# Rab8a (Ras-related protein Rab-8A) in Mus musculus (entries 1 to 185 of 371)

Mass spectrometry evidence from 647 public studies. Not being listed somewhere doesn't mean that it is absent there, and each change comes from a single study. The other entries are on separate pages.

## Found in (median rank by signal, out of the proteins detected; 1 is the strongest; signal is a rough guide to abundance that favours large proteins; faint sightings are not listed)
• kidney tubules: rank 270 of 6100 (2 studies, 260 to 270)
• spinal cord macrophages: rank 320 of 8400 (1 study)
• macrophages: rank 360 of 5500 (2 studies, 170 to 560)
• Pfa1 embryonic fibroblasts: rank 270 of 1900 (1 study)
• oocytes: rank 370 of 3600 (4 studies, 110 to 2600)
• cultured microglia: rank 540 of 7000 (1 study)
• natural killer cells: rank 450 of 4600 (2 studies, 190 to 700)
• T cells: rank 560 of 6100 (3 studies, 370 to 680)
• bone marrow-derived dendritic cells (Mus musculus with Murine coronavirus): rank 380 of 2600 (1 study)
• bone marrow-derived dendritic cells: rank 410 of 2900 (2 studies, 390 to 430)
• alveolar macrophages: rank 480 of 4000 (1 study)
• lung neutrophils: rank 480 of 4000 (2 studies, 230 to 740)
• pancreas: rank 660 of 7000 (3 studies, 610 to 1200)
• blood myeloid cells: rank 620 of 6000 (1 study)
• hematopoietic progenitor cells: rank 690 of 6600 (1 study)
• peritoneal mast cells: rank 600 of 4700 (1 study)
• pancreatic cancer organoids: rank 650 of 5100 (1 study)
• spleen B cells: rank 700 of 5900 (2 studies, 460 to 940)
• T-cell blasts: rank 590 of 4100 (1 study)
• bone marrow neutrophils: rank 590 of 4000 (3 studies, 470 to 1400)
• nucleus pulposus: rank 620 of 4300 (1 study)
• microglia: rank 710 of 5600 (10 studies, middle half 410 to 1200)
• cornea: rank 330 of 1100 (1 study)
• gastric epithelial cells: rank 660 of 4400 (1 study)
• naive CD8+ T cells: rank 700 of 4700 (2 studies, 560 to 850)
• glomerulus: rank 670 of 4200 (5 studies, 270 to 1500)
• liver-recruited macrophages: rank 710 of 4600 (1 study)
• Hoxb8-derived macrophages: rank 750 of 5100 (2 studies, 570 to 930)
• lung adenocarcinoma cells: rank 790 of 5500 (1 study)
• bone marrow: rank 720 of 4400 (4 studies, 350 to 3000)
• bone marrow monocytes: rank 690 of 4100 (1 study)
• γδT17 cells: rank 840 of 6100 (1 study)
• preosteoclasts: rank 810 of 5600 (1 study)
• peritoneal macrophages: rank 950 of 6800 (1 study)
• intestinal crypt (Paneth cell-enriched): rank 370 of 1000 (1 study)
• small cell lung cancer cells: rank 890 of 5700 (1 study)
• hepatocellular carcinoma tumor: rank 390 of 1100 (1 study)
• B cells: rank 930 of 6000 (3 studies, 480 to 4200)
• CD4+ T cells: rank 940 of 6100 (9 studies, middle half 700 to 1100)
• thymus: rank 1100 of 7800 (3 studies, 890 to 1600)
• activated T cells: rank 590 of 2300 (1 study)
• visceral adipose tissue: rank 990 of 6300 (2 studies, 600 to 1400)
• peritoneal exudate cells: rank 860 of 4700 (1 study)
• J774A.1 cells: rank 980 of 5900 (1 study)
• CD8+ T cells: rank 990 of 6100 (14 studies, middle half 680 to 1100)
• splenic red pulp macrophages: rank 1000 of 6400 (1 study)
• Hoxb8-derived neutrophils: rank 810 of 3900 (1 study)
• marginal zone B cells: rank 930 of 4900 (1 study)
• splenic marginal zone B cells: rank 940 of 4900 (1 study)
• subcutaneous adipose tissue: rank 1100 of 6200 (2 studies, 730 to 1400)
• MII oocytes: rank 970 of 5200 (3 studies, 930 to 1200)
• tenocytes: rank 1100 of 6200 (1 study)
• bone marrow-derived macrophages: rank 820 of 3600 (13 studies, middle half 600 to 1300)
• IMG microglial cells: rank 1200 of 7700 (2 studies, 1100 to 1400)
• leukemia stem cells: rank 1100 of 6100 (2 studies, 830 to 1300)
• cytotoxic T cells: rank 1100 of 6600 (5 studies, 890 to 1300)
• Paneth cells (Mus musculus with Salmonella enterica): rank 960 of 4600 (1 study)
• spleen: rank 1100 of 6100 (13 studies, middle half 740 to 1200)
• adipose tissue: rank 1200 of 6500 (1 study)
• late 2-cell embryo: rank 1000 of 5200 (2 studies, 890 to 1200)
• late 1-cell embryo: rank 1100 of 5200 (2 studies, 980 to 1200)
• liver sinusoidal endothelial cells: rank 1200 of 6500 (1 study)
• blood basophils: rank 910 of 3700 (1 study)
• Paneth cells: rank 1000 of 4600 (1 study)
• podocytes: rank 900 of 3500 (1 study)
• intestine: rank 1300 of 7600 (3 studies, 1200 to 1800)
• osteoclasts: rank 890 of 3400 (1 study)
• activated splenocytes: rank 1100 of 5000 (1 study)
• bone marrow-derived macrophages (Mus musculus with Mycobacterium avium): rank 710 of 2100 (1 study)
• mesangial cells: rank 920 of 3500 (1 study)
• glomerular endothelial cells: rank 990 of 4000 (1 study)
• dendritic cells: rank 370 of 560 (1 study)
• thoracic aorta: rank 1400 of 7900 (1 study)
• spinal cord neural stem cells: rank 1200 of 5400 (1 study)
• reticulocytes: rank 720 of 2000 (1 study)
• hepatocytes: rank 1100 of 4900 (4 studies, 1000 to 1900)
• monocytic MDSCs: rank 700 of 1900 (1 study)
• lymph node T cells: rank 1400 of 7000 (1 study)
• morula: rank 1100 of 4300 (2 studies)
• MutuDC cells: rank 1300 of 6400 (1 study)
• 4-cell embryo: rank 980 of 3600 (2 studies, 860 to 1100)
• pulmonary artery smooth muscle cells: rank 770 of 2200 (1 study)
• sublingual gland: rank 1000 of 3900 (1 study)
• intestinal epithelial cells: rank 1400 of 7300 (1 study)
• N9 microglia: rank 1300 of 6300 (1 study)
• embryo: rank 1200 of 5400 (2 studies, 1200 to 1300)
• small intestine epithelium: rank 1100 of 4200 (2 studies, 760 to 1500)
• mini-oocytes: rank 1300 of 6000 (1 study)
• BMA3.1A7 cells: rank 1300 of 5500 (1 study)
• blood progenitor cells: rank 1600 of 8300 (1 study)
• colon enterocytes: rank 680 of 1500 (1 study)
• submandibular gland: rank 1100 of 3900 (1 study)
• GT1-7 cells: rank 1100 of 3700 (1 study)
• MPC3 cells: rank 910 of 2500 (1 study)
• ileum: rank 1400 of 6100 (1 study)
• Y1 cells: rank 1100 of 3400 (1 study)
• BV-2 cells: rank 1400 of 6100 (4 studies, 1000 to 1900)
• naive CD4+ T cells: rank 1000 of 3100 (1 study)
• stomach: rank 1600 of 7700 (3 studies, 810 to 3000)
• pancreatic cancer cells: rank 1600 of 7100 (1 study)
• head: rank 1400 of 5800 (1 study)
• superior mesenteric artery: rank 940 of 2400 (1 study)
• bone marrow inflammatory monocytes: rank 1600 of 6700 (1 study)
• full-grown oocytes: rank 1100 of 3200 (2 studies, 1000 to 1100)
• gonadal white adipocytes: rank 1700 of 7600 (1 study)
• induced regulatory T cells: rank 1200 of 3800 (1 study)
• colon absorptive progenitor cells: rank 780 of 1600 (1 study)
• pancreatic islets: rank 1500 of 5700 (6 studies, 730 to 3200)
• B16 cells: rank 1500 of 5600 (1 study)
• sperm: rank 1300 of 4200 (3 studies, 1100 to 1500)
• embryonic fibroblasts: rank 1500 of 5900 (22 studies, middle half 1100 to 2100)
• Pfa1 cells: rank 1300 of 4100 (1 study)
• diaphragm: rank 1600 of 6100 (1 study)
• AML cells: rank 1500 of 5600 (1 study)
• NIH-3T3 cells: rank 1500 of 5300 (6 studies, 460 to 1600)
• KP-1 cells: rank 1200 of 3600 (1 study)
• retina: rank 1400 of 4600 (8 studies, middle half 1200 to 1700)
• frontal cortex: rank 1300 of 4000 (2 studies, 520 to 2100)
• RAW264.7 cells: rank 1500 of 5100 (4 studies, 310 to 2900)
• primary neurons: rank 2000 of 9200 (1 study)
• cortical thymic epithelial cells: rank 1100 of 2900 (1 study)
• lung: rank 1500 of 5400 (20 studies, middle half 1100 to 1700)
• intestinal villus: rank 660 of 1000 (1 study)
• prostate: rank 1200 of 3100 (2 studies, 1100 to 1200)
• skin: rank 1100 of 2600 (3 studies, 930 to 1100)
• preCFU-E bone marrow progenitors: rank 1400 of 4400 (1 study)
• jejunum: rank 1500 of 5400 (3 studies, 1300 to 1800)
• bone marrow pro/pre-B cells: rank 1300 of 4200 (1 study)
• lung tumor: rank 1500 of 5000 (2 studies, 1400 to 1500)
• preMegE bone marrow progenitors: rank 1400 of 4200 (1 study)
• cultured hippocampal neurons: rank 1400 of 4400 (1 study)
• peripheral nerve: rank 1200 of 2900 (1 study)
• striatum: rank 1700 of 6100 (6 studies, 300 to 2600)
• cancer-associated fibroblasts: rank 1600 of 5500 (1 study)
• colon crypt stem cells: rank 870 of 1600 (1 study)
• distal colon: rank 1700 of 6000 (1 study)
• LLC cells: rank 1600 of 5500 (1 study)
• colon epithelial cells: rank 1500 of 4700 (5 studies, 550 to 2500)
• kidney abscess (Mus musculus with Staphylococcus aureus): rank 1000 of 2100 (1 study)
• colon: rank 1300 of 3300 (12 studies, middle half 900 to 1700)
• lymph node fibroblastic reticular cells: rank 1200 of 2800 (1 study)
• proximal colon: rank 1700 of 5900 (1 study)
• epididymal white adipose tissue: rank 1500 of 4600 (4 studies, 1400 to 2600)
• 2-cell embryo: rank 980 of 1800 (2 studies, 730 to 1200)
• brown adipose tissue: rank 1500 of 4300 (7 studies, 900 to 2600)
• heart left ventricle: rank 1600 of 4600 (4 studies, 1300 to 2800)
• tail tendon: rank 1100 of 2300 (1 study)
• abscess interface (Mus musculus with Staphylococcus aureus): rank 1100 of 2200 (1 study)
• paw skin: rank 1900 of 6900 (2 studies, 1600 to 2300)
• skin fibroblasts: rank 1700 of 5400 (1 study)
• dentate gyrus: rank 1600 of 4700 (1 study)
• pre-B cells: rank 1300 of 3000 (2 studies, 1200 to 1300)
• AML12 cells: rank 1500 of 4100 (3 studies, 740 to 2200)
• calvarial osteoblasts: rank 1600 of 4800 (1 study)
• small intestine: rank 1800 of 6000 (2 studies)
• spinal cord stem cell cultures: rank 1600 of 4900 (1 study)
• kidney: rank 1700 of 5100 (25 studies, middle half 1200 to 2000)
• activated B cells: rank 2100 of 7800 (2 studies, 1400 to 2800)
• alveolar type 2 cells: rank 1500 of 3700 (1 study)
• intestinal organoids: rank 1700 of 5300 (2 studies, 930 to 2600)
• liver: rank 1700 of 5100 (73 studies, middle half 1300 to 2200)
• ovary: rank 2000 of 6900 (2 studies, 1500 to 2500)
• embryonic cerebral cortex: rank 1900 of 6200 (2 studies, 1500 to 2300)
• 1-cell embryo: rank 1100 of 2000 (2 studies, 970 to 1200)
• neocortex: rank 1800 of 5100 (1 study)
• Hoxb8-FL cells: rank 1300 of 2600 (1 study)
• nucleus accumbens: rank 1800 of 5400 (1 study)
• RAW264.7 cells (Mus musculus with Streptococcus suis): rank 1300 of 2800 (1 study)
• cortical astrocytes: rank 2000 of 6500 (1 study)
• brain endothelial cells: rank 1600 of 4300 (5 studies, 510 to 1700)
• immortalized bone marrow-derived macrophages: rank 1700 of 4800 (4 studies, 1300 to 2100)
• RIL-175 cells: rank 1100 of 1900 (1 study)
• fibroblasts: rank 2000 of 6400 (2 studies, 1200 to 2800)
• cerebellum: rank 2000 of 6000 (7 studies, 1200 to 2200)
• neural retina: rank 2000 of 6200 (2 studies, 1300 to 2700)
• bEnd.3 cells: rank 1800 of 5300 (2 studies, 1500 to 2200)
• mast cells: rank 2100 of 6600 (1 study)
• embryonic stem cells: rank 1800 of 4900 (21 studies, middle half 1000 to 2100)
• 3T3-L1 adipocytes: rank 1400 of 3000 (1 study)
• anterior presomitic mesoderm: rank 2200 of 7500 (1 study)
• blastocyst: rank 1700 of 4300 (4 studies, 1300 to 2300)
• posterior presomitic mesoderm: rank 2200 of 7400 (1 study)
• astrocytes: rank 2100 of 6800 (2 studies, 1900 to 2300)
• cecum: rank 1700 of 4200 (1 study)
• metaphase II oocytes: rank 1000 of 1600 (1 study)